== PARK7 protein deglycase, Macaca mulatta [H9FPH1] ==

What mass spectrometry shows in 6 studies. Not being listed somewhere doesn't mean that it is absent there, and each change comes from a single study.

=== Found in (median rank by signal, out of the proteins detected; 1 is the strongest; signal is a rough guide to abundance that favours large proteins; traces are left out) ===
* entorhinal cortex — rank 92 of 1300 (1 study)
* primary visual cortex — rank 100 of 1200 (1 study)
* seminal plasma — rank 120 of 1600 (1 study)
* dorsolateral prefrontal cortex — rank 150 of 1100 (1 study)
* cerebrospinal fluid — rank 460 of 750 (1 study)

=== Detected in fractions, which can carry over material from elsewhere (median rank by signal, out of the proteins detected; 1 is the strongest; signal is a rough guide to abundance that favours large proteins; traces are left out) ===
* prefrontal cortex, heat-stable fraction — rank 68 of 1200 (1 study)
* lens nucleus, water-soluble fraction — rank 27 of 180 (1 study)
* lens nucleus, water-insoluble fraction — rank 79 of 270 (1 study)

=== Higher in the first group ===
* gestation day 135 vs day 85 [albumin-depleted amniotic fluid from pregnant rhesus macaques]: 1.3x (n=7)

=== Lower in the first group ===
* water-insoluble vs water-soluble fraction, young [lens nucleus of female rhesus macaques]: 4.5x (n=4)
* water-insoluble vs water-soluble fraction, old [lens nucleus of female rhesus macaques]: 5.4x (n=4)